# Proteome of juvenile rhesus macaque superior temporal gyrus (1 to 229 of 5968)

Tissue from the superior temporal gyrus, a region of the temporal cortex involved in auditory processing, was collected from female rhesus macaques about three years old. It was analysed by data-independent acquisition mass spectrometry within a survey of many tissues across the macaque lifespan.

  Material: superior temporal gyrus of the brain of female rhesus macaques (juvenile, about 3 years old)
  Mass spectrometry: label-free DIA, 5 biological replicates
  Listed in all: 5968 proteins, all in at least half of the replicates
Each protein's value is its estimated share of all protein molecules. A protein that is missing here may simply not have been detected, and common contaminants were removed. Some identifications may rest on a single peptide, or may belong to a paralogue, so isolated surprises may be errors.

  A0A1D5QYU3	3.9%
  A0A1D5Q7K7	3.7%
  Tubulin beta chain (TUBB1) [F6XQ37]	2.8%
  F7B0T9	2.5%
  A0A1D5Q9B4	2.3%
  Sodium/potassium-transporting ATPase subunit alpha (ATP1A2) [A0A1D5R1L9]	1.4%
  Myelin proteolipid protein (PLP1) [I0FH09]	1.4%
  Glyceraldehyde-3-phosphate dehydrogenase (GAPDH) [I2CWU4]	1.3%
  Brain abundant membrane attached signal protein 1 (BASP1) [H9ERL9]	1.1%
  Tubulin beta chain (EGK_14422) [G7MQH0]	1.1%
  A0A1D5QW32	1%
  Myelin basic protein (MBP) [A0A1D5QD23]	1%
  F6Y4T3	0.95%
  F6YVQ2	0.88%
  Malate dehydrogenase (MDH1) [H9Z920]	0.73%
  ATP synthase subunit beta (ATP5F1B) [F6SIE0]	0.71%
  ATP synthase subunit alpha (ATP5F1A) [A0A1D5QD91]	0.69%
  Guanine nucleotide-binding protein G(I)/G(S)/G(T) subunit beta-2 (GNB2) [H9FT58]	0.66%
  Pyruvate kinase (PKM2) [I0FSN6]	0.63%
  F7EMX4	0.59%
  Tubulin beta chain (F6QAX2)	0.59%
  Neuronal membrane glycoprotein M6-a (GPM6A) [F7H2U5]	0.57%
  Sodium/potassium-transporting ATPase subunit beta (ATP1B1) [F7GY84]	0.56%
  Guanine nucleotide-binding protein G(i) subunit alpha-2 (GNAI2) [H9FAQ5]	0.55%
  14-3-3 protein zeta/delta (YWHAZ) [F7HBD4]	0.53%
  Tubulin beta chain (LOC722929) [F7HTD6]	0.53%
  14-3-3 protein gamma (YWHAG) [F6XLR8]	0.52%
  Glial fibrillary acidic protein (GFAP) [I2CYJ9]	0.51%
  calcium/calmodulin-dependent protein kinase (CAMK2A) [H9EMI1]	0.51%
  Malate dehydrogenase (MDH2) [G7MNY8]	0.49%
  Histone H2A (H2AC20) [F7BRD9]	0.48%
  F6SYJ3	0.46%
  Thy-1 membrane glycoprotein (THY1) [F7EW76]	0.45%
  Tubulin alpha chain (TUBA4A) [F6QRE8]	0.44%
  Synapsin-1 (EGK_20446) [G7NR58]	0.42%
  Phosphatidylethanolamine-binding protein 1 (PEBP1) [F5CI18]	0.41%
  Ubiquitin carboxyl-terminal hydrolase (UCHL1) [A0A1D5RBB0]	0.39%
  I0FRC9	0.39%
  Guanine nucleotide-binding protein G(o) subunit alpha (GNAO1) [F7GQC5]	0.39%
  phosphopyruvate hydratase (ENO2) [F6X1V9]	0.39%
  Histone H2B (H2BC10) [A0A1D5RH28]	0.38%
  Syntaxin-binding protein 1 (STXBP1) [A0A1D5Q217]	0.38%
  phosphopyruvate hydratase (ENO1) [I0FL72]	0.38%
  A0A1D5QBK7	0.37%
  Sodium/potassium-transporting ATPase subunit alpha (ATP1A1) [F7HE84]	0.35%
  Synapsin-1 (SYN1) [F6VRW8]	0.34%
  L-lactate dehydrogenase (LDHB) [F7HQ10]	0.33%
  Beta-synuclein (SNCB) [F7H5X2]	0.33%
  F6WHL1	0.33%
  Synaptophysin (SYP) [F6VGB3]	0.32%
  Heat shock protein 90 alpha family class B member 1 (HSP90AB1) [F7GST0]	0.31%
  Guanine nucleotide-binding protein G(I)/G(S)/G(T) subunit beta-1 (GNB1) [H9FT57]	0.31%
  small monomeric GTPase (RAB6A) [G7NEA4]	0.3%
  small monomeric GTPase (RAB33B) [F6PJJ4]	0.28%
  14-3-3 protein epsilon (YWHAE) [A0A1D5Q9M4]	0.28%
  Cytochrome c oxidase subunit 2 (MT-CO2) [P98038]	0.27%
  Tubulin beta chain (TUBB4A) [A0A1D5QPK0]	0.27%
  A0A1D5QP80	0.27%
  A0A1D5R3S0	0.26%
  Clathrin heavy chain (CLTC) [I0FP57]	0.26%
  Alpha-synuclein (SNCA) [G7MTE2]	0.26%
  Superoxide dismutase [Cu-Zn] (SOD1) [H9FMP4]	0.25%
  F7CVX8	0.25%
  Dihydropyrimidinase-related protein 1 (CRMP1) [F7BMS3]	0.25%
  Microtubule-associated protein (MAPT) [F6R387]	0.25%
  Elongation factor 1-alpha (EEF1A1) [F7AW94]	0.25%
  Amino acid transporter (SLC1A2) [F6QBZ7]	0.24%
  A0A1D5RDJ3	0.23%
  Triosephosphate isomerase (TPI1) [H9ZD06]	0.23%
  Glutamine synthetase (GLUL) [F7CAM5]	0.22%
  A0A1D5QGY4	0.22%
  EF-hand calcium-binding domain-containing protein 11 (CALM3) [F7F3L5]	0.22%
  Neurogranin (NRGN) [F6THG0]	0.22%
  Beta-enolase (ENO3) [H9H3J2]	0.22%
  Neural cell adhesion molecule 1 (NCAM1) [F6RM33]	0.22%
  Tubulin beta chain (TUBB2B) [I0FPV7]	0.22%
  Serine/threonine-protein phosphatase (PPP3CA) [H9EP04]	0.22%
  A0A1D5R944	0.22%
  I2CYA0	0.21%
  F7H4H9	0.21%
  small monomeric GTPase (RAC1) [H9ZBW3]	0.21%
  Cytochrome b-c1 complex subunit 1, mitochondrial (UQCRC1) [F6PJS7]	0.21%
  Albumin (EGK_15803) [G7MT40]	0.21%
  Non-selective voltage-gated ion channel VDAC2 (VDAC2) [F7EV45]	0.21%
  Histone H3 (LOC710748) [A0A1D5QT04]	0.2%
  ADP-ribosylation factor (ARF1) [F7H235]	0.2%
  dual-specificity kinase (DYRK4) [H9F3G6]	0.2%
  2',3'-cyclic-nucleotide 3'-phosphodiesterase (CNP) [A0A1D5R6V1]	0.19%
  Aspartate aminotransferase (GOT1) [H9EVG6]	0.19%
  hexokinase (HK1) [H9FTP9]	0.19%
  Ras-related protein Rab-3 (RAB3D) [A0A1D5R9N2]	0.19%
  ADP/ATP translocase (SLC25A4) [F6QA37]	0.19%
  Cytochrome c (CYCS) [G7MPT8]	0.18%
  Tubulin polymerization-promoting protein (TPPP) [F6YD17]	0.18%
  A0A1D5Q7F7	0.18%
  Period circadian regulator 1 (PER1) [A0A1I7Q485]	0.17%
  Ral transcription factor IIIC subunit 4 (GTF3C4) [F6YCQ3]	0.17%
  ATP synthase peripheral stalk subunit OSCP, mitochondrial (DONSON) [F6S4N7]	0.17%
  A0A1D5RC92	0.17%
  Sodium/potassium-transporting ATPase subunit alpha (ATP1A3) [A0A1D5R702]	0.17%
  Peroxiredoxin-2 (PRDX2) [G7NLB5]	0.17%
  A0A1D5QPJ7	0.17%
  Syntaxin-1A (STX1A) [A0A1D5QEM1]	0.17%
  V-type proton ATPase subunit (ATP6V0D1) [A0A1D5RDE4]	0.17%
  Cofilin 1 (CFL1) [A0A1D5QNJ4]	0.17%
  F7H3X5	0.16%
  Peptidyl-prolyl cis-trans isomerase (EGK_09600) [F7CF53]	0.16%
  A0A1D5QFQ2	0.16%
  Mal, T cell differentiation protein 2 (MAL2) [F6ZLH9]	0.16%
  Septin (SEPT7) [I0FWU9]	0.16%
  Nucleoside diphosphate kinase (NME2) [F7H6X2]	0.16%
  Microtubule-associated protein (MAP2) [F6Y384]	0.16%
  Aspartate aminotransferase (GOT2) [H9FT65]	0.16%
  Synapsin-2 (SYN2) [F6TA37]	0.15%
  Multifunctional fusion protein (SNAP25) [G7N2Y7]	0.15%
  14-3-3 protein beta/alpha (YWHAB) [F6XFG9]	0.15%
  Creatine kinase U-type, mitochondrial (CKMT1A) [H9F1L5]	0.15%
  A0A1D5RAL5	0.15%
  Neuromodulin (GAP43) [F7FEE8]	0.15%
  Cytochrome c oxidase subunit 6B1 (COX6B1) [Q53CG4]	0.15%
  Vacuolar proton pump subunit B (ATP6V1B2) [F7GLJ4]	0.15%
  Spectrin beta chain (SPTBN1) [I0FIZ4]	0.14%
  Cytochrome c oxidase subunit 5A, mitochondrial (COX5A) [G7MYC6]	0.14%
  Citrate synthase (CS) [G7N7C4]	0.14%
  Solute carrier family 25 member 3 (SLC25A3) [F6VER2]	0.14%
  Spermatogenesis-associated protein 13 isoform 1 (SPATA13) [H9FR93]	0.14%
  Syntaxin-1B (STX1B) [F7DNS6]	0.13%
  Rab GDP dissociation inhibitor (GDI2) [F6XQP2]	0.13%
  Protein kinase C and casein kinase substrate in neurons protein 1 (PACSIN1) [G7MRS0]	0.13%
  Phosphoglycerate mutase (PGAM1) [F7GGM3]	0.13%
  Annexin (ANXA6) [H9ESF6]	0.13%
  V-type proton ATPase subunit a (ATP6V0A1) [F7FMM0]	0.13%
  Rab GDP dissociation inhibitor (GDI1) [F7FLQ1]	0.13%
  A0A1D5RIA2	0.13%
  Septin (SEPT8) [H9Z6T9]	0.12%
  A0A1D5QRV5	0.12%
  Phosphoglycerate kinase (PGK1) [I0FSL5]	0.12%
  Amino acid transporter (SLC1A3) [A0A1D5Q6W9]	0.12%
  F6X1R5	0.12%
  F6XV50	0.12%
  Cytochrome b-c1 complex subunit Rieske, mitochondrial (LOC705178) [F6V7Y3]	0.12%
  Contactin-1 (CNTN1) [F7H8N0]	0.12%
  ATP synthase subunit gamma (ATP5F1C) [I0FJ47]	0.12%
  Aconitate hydratase, mitochondrial (ACO2) [A0A1D5RC78]	0.12%
  Isocitrate dehydrogenase [NADP] (EGK_17828) [G7MVX9]	0.12%
  Septin (SEPTIN5) [I0FSR0]	0.12%
  A0A1D5RD96	0.12%
  F7B4B7	0.12%
  ATP synthase subunit a (ATP6) [A0A088CFX3]	0.11%
  Peroxiredoxin-5 (PRDX5) [H9H3L9]	0.11%
  Hemoglobin epsilon chain (EGK_06583) [G7NE40]	0.11%
  A0A1D5QBY1	0.11%
  Synaptotagmin (SYT2) [F6XQZ0]	0.11%
  Neurofilament light polypeptide (NEFL) [F7ED68]	0.11%
  Calcium-transporting ATPase (ATP2B2) [F7G366]	0.11%
  Visinin-like protein 1 (VSNL1) [G7N9F6]	0.11%
  Synaptogyrin 1 (SYNGR1) [A0A1D5Q8X0]	0.11%
  F6SAK8	0.1%
  Cytochrome c oxidase subunit NDUFA4 (NDUFA4) [G7MLT0]	0.1%
  Hippocalcin-like protein 4 (HPCAL4) [G7MG96]	0.1%
  Dynamin-2 (DNM2) [I2CY05]	0.1%
  E2 ubiquitin-conjugating enzyme (UBE2N) [H9FZA7]	0.1%
  Vimentin (INA) [F7DY27]	0.1%
  Pyruvate kinase (EGK_17651) [G7MY48]	0.1%
  small monomeric GTPase (RAB1B) [H9EQD3]	0.1%
  Heterogeneous nuclear ribonucleoproteins A2/B1 (EGK_13841) [G7MLM6]	0.1%
  Fascin (FSCN1) [F7EX32]	0.1%
  Microtubule associated protein 1 light chain 3 alpha (MAP1LC3A) [A0A1D5QDJ4]	0.098%
  Non-selective voltage-gated ion channel VDAC3 (VDAC3) [H9EMH4]	0.098%
  A0A1D5R4U5	0.098%
  Neuroplastin (NPTN) [H9FAQ0]	0.098%
  Peroxiredoxin-6 (PRDX6) [F7F6H0]	0.097%
  60 kDa heat shock protein, mitochondrial (HSPD1) [H9FTU5]	0.096%
  Glucose-6-phosphate isomerase (GPI) [F6TLQ6]	0.096%
  Tenascin-R (TNR) [F6QQZ0]	0.095%
  F7G702	0.095%
  Endophilin-A2 (EGK_09938) [G7NLX0]	0.094%
  F6PZU5	0.094%
  Brevican core protein (BCAN) [H9FYA2]	0.093%
  Tropomyosin alpha-3 chain isoform 4 (TPM3) [H9EN02]	0.093%
  Transgelin (TAGLN3) [G7MK53]	0.093%
  Tubulin beta chain (EGK_09508) [G7NK87]	0.093%
  Actin, cytoplasmic 1 (ACTA2) [F7HJJ8]	0.092%
  FA complementation group I (FANCI) [F6VGH7]	0.092%
  Prosaposin (EGK_19750) [G7N278]	0.091%
  Clathrin light chain (EGK_07541) [G7NFA9]	0.09%
  A0A1D5QKD3	0.09%
  14-3-3 protein eta (YWHAH) [F6RIX6]	0.088%
  ATP synthase peripheral stalk subunit d, mitochondrial (ATP5PD) [F6PTU2]	0.088%
  Synaptic vesicle glycoprotein 2A (SV2A) [G7MGF6]	0.087%
  Synaptogyrin (SYNGR3) [H9EP48]	0.087%
  Clathrin coat assembly protein AP180 (SNAP91) [F6VKT2]	0.086%
  NADH-ubiquinone oxidoreductase 75 kDa subunit, mitochondrial (NDUFS1) [A0A1D5Q8E8]	0.086%
  A0A1D5QFN7	0.086%
  Superoxide dismutase [Mn], mitochondrial (SOD2) [Q8HXP2]	0.085%
  Amphiphysin (AMPH) [A0A1D5QQK8]	0.085%
  Septin (SEPTIN11) [A0A1D5QBP6]	0.083%
  F7CWR5	0.082%
  A0A1D5QP73	0.081%
  AP-2 complex subunit mu (AP2M1) [H9FPP5]	0.081%
  Creatine kinase U-type, mitochondrial (LOC114669858) [F7B6Y1]	0.081%
  Cell cycle exit and neuronal differentiation protein 1 (CEND1) [F6QDS4]	0.08%
  Neuron-specific calcium-binding protein hippocalcin (HPCA) [F7HSC9]	0.08%
  Glutathione S-transferase (GSTP1) [H9Z845]	0.078%
  Peptidyl-prolyl cis-trans isomerase (LOC100430373) [A0A1D5QEC5]	0.078%
  ADP-ribosylhydrolase ARH3 (EGK_00555) [F7GY61]	0.077%
  Tyrosine-protein phosphatase non-receptor type substrate 1 (SIRPA) [H9FQ76]	0.077%
  AP complex subunit beta (AP2B1) [H9FQN1]	0.076%
  Actin, cytoplasmic 1 (EGK_09087) [G7NH91]	0.076%
  Cell adhesion molecule 2 (CADM2) [A0A1D5QTE1]	0.075%
  Elongation factor Tu (TUFM) [F7ELD6]	0.075%
  A0A1D5Q5I8	0.075%
  Heterogeneous nuclear ribonucleoprotein K (HNRNPK) [F6VJH6]	0.074%
  Microtubule associated protein 1A (EGK_17426) [G7MX09]	0.074%
  F7HEQ3	0.073%
  Uncharacterized protein (EGK_20295) [G7NSB2]	0.073%
  F7EZT6	0.072%
  A0A1D5QZP3	0.072%
  Heat shock protein 75 kDa, mitochondrial (TRAP1) [F7EHQ6]	0.072%
  Heat shock 90kDa protein 1, alpha (HSPCA) [Q3YAP6]	0.071%
  Protein-L-isoaspartate O-methyltransferase (PCMT1) [F7GFV8]	0.071%
  Dynamin-3 (DNM3) [F7FCG5]	0.071%
  Immunoglobulin superfamily member 8 (IGSF8) [F6V1H3]	0.07%
  Myelin-oligodendrocyte glycoprotein (MOG) [F7CI13]	0.07%
  A0A1D5QWZ3	0.07%
  Gamma-synuclein (SNCG) [G7N202]	0.069%
  Cytochrome c oxidase subunit 6C (COX6C) [F7HLV2]	0.069%
  Leukocyte surface antigen CD47 (CD47) [F7A802]	0.069%
  long-chain-fatty-acid--CoA ligase (ACSL4) [F6Z9U8]	0.069%

The most abundant proteins are typical of brain tissue. They include myelin proteins (PLP1, MBP), the astrocyte filament GFAP, neuronal proteins such as BASP1, synapsin-1, CaMKII alpha and UCHL1, and the Na/K-ATPase subunits.